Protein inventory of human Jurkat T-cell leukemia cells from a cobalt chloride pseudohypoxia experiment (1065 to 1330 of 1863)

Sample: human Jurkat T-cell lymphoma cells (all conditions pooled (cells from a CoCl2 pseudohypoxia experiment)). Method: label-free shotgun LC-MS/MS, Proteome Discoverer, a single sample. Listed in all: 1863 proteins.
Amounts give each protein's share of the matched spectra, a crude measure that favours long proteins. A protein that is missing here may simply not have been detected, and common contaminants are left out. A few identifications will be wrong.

BOLA2 [Q9H3K6]: 240 ppm; ENOPH1 [Q9UHY7]: 240 ppm; RBM22 [Q9NW64]: 240 ppm; ATAD3A [Q9NVI7]: 240 ppm; NIT2 [Q9NQR4]: 240 ppm; APMAP [Q9HDC9]: 240 ppm; PPA2 [Q9H2U2]: 240 ppm; DNAJC7 [Q99615]: 240 ppm; SCCPDH [Q8NBX0]: 240 ppm; RNASEH2B [Q5TBB1]: 240 ppm; RPL26 [P61254]: 240 ppm; RCOR1 [Q9UKL0]: 240 ppm; TRMT10C [Q7L0Y3]: 240 ppm; TMED9 [Q9BVK6]: 240 ppm; RNPS1 [Q15287]: 240 ppm; DUF3456 domain-containing protein (F8W031): 240 ppm; SMARCD1 [A0A024R102]: 240 ppm; TPD52L2 [A0A087WYR3]: 240 ppm; CELF2 [A0A0J9YXJ0]: 240 ppm; SNU13 [B1AHD1]: 240 ppm; TXLNA [P40222]: 240 ppm.
EIF4E [D6RBW1]: 240 ppm; SUMF2 [J3KQJ1]: 240 ppm; UHRF1 [A0A087WTW0]: 240 ppm; Beta-hexosaminidase (B4DVA7): 240 ppm; HLA-A [P04439]: 240 ppm; GTF2F1 [P35269]: 240 ppm; SCAMP3 [O14828]: 240 ppm; UBE2L6 [O14933]: 240 ppm; PPIH [O43447]: 240 ppm; EDF1 [O60869]: 240 ppm; COX5B [P10606]: 240 ppm; SNRPF [P62306]: 240 ppm; ERH [P84090]: 240 ppm; CIRBP [Q14011]: 240 ppm; RRS1 [Q15050]: 240 ppm; MARCKSL1 [P49006]: 240 ppm; DLD [A0A024R713]: 240 ppm; NUP62 [P37198]: 240 ppm; AP2A1 [O95782]: 240 ppm; SAA1 [P0DJI8]: 240 ppm; NAP1L4 [A0A2U9QGI0]: 240 ppm.
Isocitrate dehydrogenase (B2R5M8): 240 ppm; cDNA FLJ75930, highly similar to Homo sapiens NADH dehydrogenase (ubiquinone) 1 alpha subcomplex, 9, 39kDa (NDUFA9), mRNA (A8K4V2): 240 ppm; Terpene cyclase/mutase family member (B2R694): 240 ppm; cDNA, FLJ93335, highly similar to Homo sapiens PRP3 pre-mRNA processing factor 3 homolog (yeast) (PRPF3), mRNA (B2R791): 240 ppm; cDNA, FLJ93820, highly similar to Homo sapiens vav 1 oncogene (VAV1), mRNA (B2R8B5): 240 ppm; KIF2A [O00139]: 240 ppm; AKR1B1 [P15121]: 240 ppm; CSNK2A2 [P19784]: 240 ppm; POLR2A [P24928]: 240 ppm; NUP160 [Q12769]: 240 ppm; PDCD11 [Q14690]: 240 ppm; DKFZp686C21148 [Q6MZM3]: 240 ppm; RTF1 [Q92541]: 240 ppm; FANCD2 [Q9BXW9]: 240 ppm; MRPL1 [Q9BYD6]: 240 ppm; NOL6 [Q9H6R4]: 240 ppm; APPL1 [Q9UKG1]: 240 ppm; CHD3 [Q12873]: 240 ppm; RNASEH2A [O75792]: 240 ppm; NUP153 [A0A024QZW7]: 240 ppm; GNB1 [A0A024R056]: 240 ppm.
ATP5MG [O75964]: 240 ppm; NUP155 [A0A024R071]: 240 ppm; SURF4 [O15260]: 240 ppm; ARHGEF1 [M0QZR4]: 240 ppm; PMPCB [G3V0E4]: 240 ppm; cDNA FLJ78441, highly similar to Homo sapiens nucleolar and spindle associated protein 1 (NUSAP1),mRNA (A8K4B4): 240 ppm; ARHGEF7 [A0A2R8YG42]: 240 ppm; DAK [A0A024R529]: 240 ppm; THYN1 [A0A024R3M1]: 240 ppm; GMFG [O60234]: 240 ppm; DHX16 [Q5SQH4]: 240 ppm; AK2 [A0A140VK93]: 240 ppm; VPS4B [A0A024R2C5]: 240 ppm; MAPK14 [A0A024RD15]: 240 ppm; Kinesin-like protein (A0A1U9X7Y0): 240 ppm; Tyrosine-protein kinase (A8K3B6): 240 ppm; HEL20 [V9HWF9]: 210 ppm; ANP32B [Q92688]: 210 ppm; CD2BP2 [A0A024QZC1]: 210 ppm; ITGB1 [P05556]: 210 ppm; HSPC152 [A0A024R565]: 210 ppm.
TMEM33 [A0A024R9W7]: 210 ppm; BAZ1A [Q9NRL2]: 210 ppm; EIF2A [Q9BY44]: 210 ppm; VPS13C [Q709C8]: 210 ppm; ENSA [Q5T5H1]: 210 ppm; PTPN11 [Q06124]: 210 ppm; MLH1 [P40692]: 210 ppm; XPO7 [E7ESC6]: 210 ppm; UTP20 [O75691]: 210 ppm; OGDH [E9PCR7]: 210 ppm; cDNA FLJ56425, highly similar to Very-long-chain specific acyl-CoAdehydrogenase, mitochondrial (B4DEA8): 210 ppm; cDNA FLJ14222 fis, clone NT2RP3003992, highly similar to Nucleolar complex protein 2 homolog (B3KNC3): 210 ppm; cDNA FLJ75392, highly similar to Homo sapiens hexokinase II (HKII) mRNA (A8K2U2): 210 ppm; Biliverdin reductase A (A0A140VJF4): 210 ppm; HELLS [A0A0B4J1V9]: 210 ppm; cDNA FLJ76065 (A8KA74): 210 ppm; CPN2 [P22792]: 210 ppm; BMS1 [Q14692]: 210 ppm; C1QB [A0A024RAB9]: 210 ppm; PPAN-P2RY11 [A0A0B4J1V8]: 210 ppm; PSPH [A0A024RDL9]: 210 ppm.
BCAS2 [B2R7W3]: 210 ppm; 3-hydroxyisobutyryl-CoA hydrolase, mitochondrial (A0A140VJL0): 210 ppm; ANAPC7 [A5D8X2]: 210 ppm; OTUD6B [Q8N6M0]: 210 ppm; MRPS31 [Q92665]: 210 ppm; FAF2 [Q96CS3]: 210 ppm; TRIR [Q9BQ61]: 210 ppm; BDH2 [Q9BUT1]: 210 ppm; NUP85 [Q9BW27]: 210 ppm; CRNKL1 [Q9BZJ0]: 210 ppm; UCK2 [Q9BZX2]: 210 ppm; CHRAC1 [Q9NRG0]: 210 ppm; FAM120A [Q9NZB2]: 210 ppm; VAPA [Q9P0L0]: 210 ppm; EIF3K [Q9UBQ5]: 210 ppm; GRHPR [U3KQ56]: 210 ppm; HEL-S-310 [V9HW01]: 210 ppm; PSM8 [X5CMJ9]: 210 ppm; HACD3 [Q9P035]: 210 ppm; RPL36AL [Q969Q0]: 210 ppm; ELOC [Q15369]: 210 ppm.
RPIA [P49247]: 210 ppm; SEC24B [O95487]: 210 ppm; C19orf70 [A0A140TA86]: 210 ppm; CBFB [A0A024R6X2]: 210 ppm; RPLP1 [A0A024R608]: 210 ppm; TIMM50 [A0A024R0M6]: 210 ppm; HMGCS1 [A0A024R059]: 210 ppm; TOMM34 [Q15785]: 210 ppm; RCN2 [Q14257]: 210 ppm; COASY [Q13057]: 210 ppm; ISG15 [P05161]: 210 ppm; EPS15L1 [A5PKY0]: 210 ppm; EIPR1 [A8MUM1]: 210 ppm; UBE2I [B0QYN7]: 210 ppm; EPB41L2 [O43491]: 210 ppm; Craniofacial development protein 1 (B2R9W9): 210 ppm; cDNA FLJ10554 fis, clone NT2RP2002385, highly similar to Synaptic glycoprotein SC2 (B3KM97): 210 ppm; APOA1BP [B4DP80]: 210 ppm; FNTA [D3DSY9]: 210 ppm; CYB5B [O43169]: 210 ppm; MYDGF [M0QYN0]: 210 ppm.
TIMM44 [O43615]: 210 ppm; CYC1 [P08574]: 210 ppm; CSTF3 [Q12996]: 210 ppm; RPA3 [P35244]: 210 ppm; BUD31 [P41223]: 210 ppm; RPS27 [P42677]: 210 ppm; CBX5 [P45973]: 210 ppm; UQCRFS1 [P47985]: 210 ppm; SEPHS1 [P49903]: 210 ppm; DRG2 [P55039]: 210 ppm; RPL37A [P61513]: 210 ppm; UFM1 [P61960]: 210 ppm; HEBP2 [Q05DB4]: 210 ppm; FKBP1A [Q0VDC6]: 210 ppm; Peptidyl-prolyl cis-trans isomerase D (E5KN59): 210 ppm; CAPNS1 [A0A0C4DGQ5]: 210 ppm; APOD [P05090]: 210 ppm; non-specific serine/threonine protein kinase (B2RCM6): 210 ppm; EEF1E1 [O43324]: 210 ppm; ZC3H11A [O75152]: 210 ppm; AKR1A1 [P14550]: 210 ppm.
SRP14 [P37108]: 210 ppm; PSMD8 [P48556]: 210 ppm; PSMD4 [P55036]: 210 ppm; SRSF11 [Q05519]: 210 ppm; PLCG1 [Q4LE43]: 210 ppm; TWF2 [Q6IBS0]: 210 ppm; WDR82 [Q6UXN9]: 210 ppm; UNC13D [Q70J99]: 210 ppm; CENPV [Q7Z7K6]: 210 ppm; NPLOC4 [Q8TAT6]: 210 ppm; PITHD1 [Q9GZP4]: 210 ppm; RTN4 [Q9NQC3]: 210 ppm; NDRG3 [Q9UGV2]: 210 ppm; USP11 [P51784]: 210 ppm; ALDH9A1 [P49189]: 210 ppm; NDUFS3 [O75489]: 210 ppm; cDNA, FLJ93313, highly similar to Homo sapiens lectin, mannose-binding, 1 (LMAN1), mRNA (B2R774): 210 ppm; cDNA FLJ76394, highly similar to Homo sapiens CGI-121 protein (CGI-121), mRNA (A8K4V6): 210 ppm; COPS7B [A0A024R471]: 210 ppm; PITPNB [A0A0A0MSW4]: 210 ppm; DAZAP1 [A0A0S2Z569]: 210 ppm.
ATP6V1F [A4D1K0]: 210 ppm; SMCHD1 [A6NHR9]: 210 ppm; Inositol-1-monophosphatase (A0A140VJL8): 210 ppm; BRIX1 [Q8TDN6]: 210 ppm; MDN1 [Q9NU22]: 210 ppm; ERGIC1 [Q969X5]: 180 ppm; COMMD4 [Q9H0A8]: 180 ppm; STXBP2 [Q15833]: 180 ppm; SMARCAD1 [Q9H4L7]: 180 ppm; GORASP2 [Q9H8Y8]: 180 ppm; SACM1L [Q9NTJ5]: 180 ppm; UBA5 [Q9GZZ9]: 180 ppm; PCNP [Q8WW12]: 180 ppm; CCDC12 [Q8WUD4]: 180 ppm; NT5C [Q8TCD5]: 180 ppm; THEMIS [Q8N1K5]: 180 ppm; MYG1 [Q9HB07]: 180 ppm; PABPN1 [Q86U42]: 180 ppm; PPP4R3A [Q6IN85]: 180 ppm; CKAP2 [Q8WWK9]: 180 ppm; MPST [P25325]: 180 ppm.
HEXB [P07686]: 180 ppm; CLTA [P09496]: 180 ppm; SNRPD3 [P62318]: 180 ppm; GBP1 [P32455]: 180 ppm; CETN2 [P41208]: 180 ppm; PAFAH1B1 [P43034]: 180 ppm; CTCF [P49711]: 180 ppm; CLNS1A [P54105]: 180 ppm; DDX52 [Q9Y2R4]: 180 ppm; WDR43 [Q15061]: 180 ppm; MESD [Q14696]: 180 ppm; EXOSC2 [Q13868]: 180 ppm; KCNAB2 [Q13303]: 180 ppm; EXOSC10 [Q01780]: 180 ppm; ARF6 [P62330]: 180 ppm; PEF1 [Q9UBV8]: 180 ppm; PPP6R1 [Q9UPN7]: 180 ppm; NOP16 [Q9Y3C1]: 180 ppm; TNFAIP8 [D6RCM8]: 180 ppm; DRAP1 [C9JCC6]: 180 ppm; SUMO1 [B8ZZN6]: 180 ppm.
cDNA FLJ54710, highly similar to Target of Myb protein 1 (B4DKQ5): 180 ppm; tRNA (guanine(27)-N(2))-dimethyltransferase (B2R713): 180 ppm; DYNLRB1 [B1AKR6]: 180 ppm; SNRPGP15 [A8MWD9]: 180 ppm; cDNA FLJ76620, highly similar to Homo sapiens C2f protein (C2F), mRNA (A8K6D2): 180 ppm; RDH11 [A0A0S2Z583]: 180 ppm; RPS26 [A0A024RB14]: 180 ppm; GLRX [A0A024RAM2]: 180 ppm; MAPK1 [Q1HBJ4]: 180 ppm; STK26 [B4E0Y9]: 180 ppm; TUBB2A [Q13885]: 180 ppm; IGF2R [P11717]: 180 ppm; TUBG1 [P23258]: 180 ppm; PON1 [P27169]: 180 ppm; MAPK3 [P27361]: 180 ppm; WDR36 [Q8NI36]: 180 ppm; NIFK [Q9BYG3]: 180 ppm; TBL1XR1 [Q9BZK7]: 180 ppm; IARS2 [Q9NSE4]: 180 ppm; HSD17B12 [D3DR22]: 180 ppm; ARPC4-TTLL3 [F8WCF6]: 180 ppm.
SAMM50 [Q9Y512]: 180 ppm; POLR2D [O15514]: 180 ppm; DYNC1LI1 [Q9Y6G9]: 180 ppm; ALDH5A1 [X5D299]: 180 ppm; ZNF207 [X6R4W8]: 180 ppm; CARHSP1 [Q9Y2V2]: 180 ppm; HSPBP1 [Q9NZL4]: 180 ppm; POLR2J1 [Q9H1A6]: 180 ppm; NAA50 [Q9GZZ1]: 180 ppm; DNAJC2 [Q99543]: 180 ppm; NUDCD2 [Q8WVJ2]: 180 ppm; DDX55 [Q8NHQ9]: 180 ppm; GLRX5 [Q86SX6]: 180 ppm; PMVK [Q6FGV9]: 180 ppm.